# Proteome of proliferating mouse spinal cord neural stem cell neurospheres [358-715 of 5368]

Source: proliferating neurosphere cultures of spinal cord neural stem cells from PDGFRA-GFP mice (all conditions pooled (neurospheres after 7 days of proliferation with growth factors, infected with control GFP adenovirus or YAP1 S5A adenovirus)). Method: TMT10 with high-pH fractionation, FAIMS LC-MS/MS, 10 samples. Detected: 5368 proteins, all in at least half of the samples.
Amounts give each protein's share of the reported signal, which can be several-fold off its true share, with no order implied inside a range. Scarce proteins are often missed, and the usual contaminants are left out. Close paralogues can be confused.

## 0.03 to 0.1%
• Abcd3
• Acad9
• Acadl
• Acat2
• Aco1
• Acsbg1
• Acta1/Actc1/Acta2/…
• Actr3
• Adh5
• Adk
• Afdn
• Ahsa1
• Aimp1
• Akr1b1
• Aldoc
• Amot
• Ap1g1
• Ap2a1
• Ap3b1
• Apex1
• Api5
• Arcn1
• Arpc2
• Atic
• Atp2b1
• Atp5f1c
• Atp5pb
• Atp6v1a
• Atp6v1b2
• Atxn10
• Baiap2
• Basp1
• Bclaf1
• Birc6
• Bzw1
• Cacybp
• Camk2b
• Capn2
• Caprin1
• Capzb
• Cars1
• Cat
• Cbx3
• Cbx5
• Ccar2
• Cd109
• Cdk1
• Cep170
• Chordc1
• Ckap4
• Clic1
• Cnot1
• Copg1
• Cops2
• Coro1c
• Cox4i1
• Crip2
• Csnk2a1
• Ctnna1
• Ctnnb1
• Ctnnd1
• Ctps1
• Ctsd
• Cul1
• Cul3
• Cul4b
• Cyb5r3
• Cycs
• Cyfip1
• Cyp51a1
• Dctn1
• Dctn2
• Ddah1
• Ddost
• Ddx39b
• Ddx46
• Ddx6
• Dek
• Dhx30
• Dkc1
• Dld
• Dlst
• Dnaja2
• Dnm2
• Dock7
• Dpp3
• Dync1i2
• Ecpas
• Eef1b
• Eftud2
• Ehd1
• Eif3e
• Eif3g
• Eif3h
• Eif3i
• Eif4b
• Eif5b
• Elob
• Epb41l2
• Erp44
• Etf1
• Etfa
• Etfdh
• Ezr
• Farsb
• Fermt2
• Fkbp3
• Flnc
• FPPCON_ENSBTAP00000031360
• Fubp1
• Fubp3
• Fxr1
• G3bp1
• Gatm
• Gbf1
• Gfm1
• Glrx3
• Gmpr
• Gnai2
• Gnb2
• Got1
• Gpc4
• Gpt2
• Gspt1
• Gsr
• Gstm5
• Gstp1/Gstp2
• H1-1
• H1-5
• Hadh
• Hars1
• Hcfc1
• Hdac1
• Hint1
• Hmgn2
• Hnrnpa0
• Hnrnpc
• Hnrnpdl
• Hnrnpf
• Hnrnpul2
• Hp1bp3
• Hsd17b12
• Hsd17b4
• Hspg2
• Hsph1
• Iars2
• Idi1
• Ilk
• Impdh2
• Ipo7
• Itgb1
• Khdrbs1
• Klc1
• Lamb1
• Lap3
• Lasp1
• Lig1
• Lonp1
• Lrrc47
• Lrrc59
• Lrrfip1
• Lta4h
• Mapk1
• Mapre1
• Marcks
• Mars1
• Mcm2
• Mcm3
• Mcm7
• Mdn1
• Me1
• Mtap
• Mthfd1l
• Mtx1
• Myh14
• Myl12b
• Myo18a
• Myo1c
• Myo5a
• Myo6
• Naa15
• Nap1l1
• Nars1
• Ncam1
• Nckap1
• Ndufv1
• Nedd4
• Nolc1
• Nomo1
• Nono
• Nsdhl
• Nsfl1c
• Nsun2
• Nudc
• Nup205
• Nup98
• Oat
• Ola1
• Opa1
• Oxct1
• Oxr1
• P4ha1
• Pafah1b1
• Pak2
• Palld
• Park7
• Pdcd6ip
• Pdha1
• Pdhb
• Pebp1
• Pfkm
• Pgd
• Phb1
• Phb2
• Plaa
• Plec
• Plxnb2
• Ppp1ca
• Ppp3ca
• Ppp5c
• Prdx5
• Prdx6
• Prkcsh
• Prpf19
• Prpf40a
• Psma3
• Psma4
• Psma5
• Psma6
• Psma7
• Psmb7
• Psmc4
• Psmc5
• Psmc6
• Psmd11
• Psmd12
• Psmd13
• Psmd6
• Psmd8
• Puf60
• Pygm
• Qki
• Rab10
• Rab11b/Rab11a
• Rab1a
• Rab6a
• Rad23b
• Ralgapa1
• Rangap1
• Rasa3
• Rbbp7
• Rbm14
• Rcc2
• Rcn1
• Rhoa
• Rhoc
• Rpa1
• Rpl10/Rpl10l
• Rpl12
• Rpl13
• Rpl13a
• Rpl17
• Rpl18a
• Rpl19
• Rpl21
• Rpl23a
• Rpl26
• Rpl27a
• Rpl30
• Rpl34
• Rpl36a
• Rpl38
• Rpl8
• Rplp2
• Rps10
• Rps12
• Rps15
• Rps18
• Rps24
• Rps25
• Rps5
• Rps6
• Rps7
• Rps8
• Rpsa
• Rrm1
• Rtn1
• Rtn4
• RTRAF
• Ruvbl1
• Ruvbl2
• Sacm1l
• Safb
• Samm50
• Sarnp
• Sars1
• Scfd1
• Septin11
• Septin2
• Septin7
• Serpine2
• Sf3a1
• Sgpl1
• Sh3gl1
• Skp1
• Slc25a11
• Slc25a12
• Slc3a2
• Smc4
• Smu1
• Snrnp70
• Snrpb2
• Snx3
• Sod1
• Sorcs2
• Srp68
• Srp72
• Srrm2
• Srrt
• Srsf1
• Ssrp1
• Stmn1
• Stt3a
• Sucla2
• Suclg1
• Sugt1
• Tagln2
• Taldo1
• Tecr
• Tfg
• Tfrc
• Thbs1
• Thop1
• Thrap3
• Tmpo
• Tnpo1
• Tomm70
• Trap1
• Trip12
• Tubb2a
• Tubb4b
• Txnl1
• Txnrd1
• U2af2
• Uchl1
• Ugp2
• Uqcrc1
• Uso1
• Usp14
• Usp5
• Usp9x
• Utrn
• Wars1
• Wnk1
• Xpnpep1
• Ywhag
• Ywhah
• Ywhaq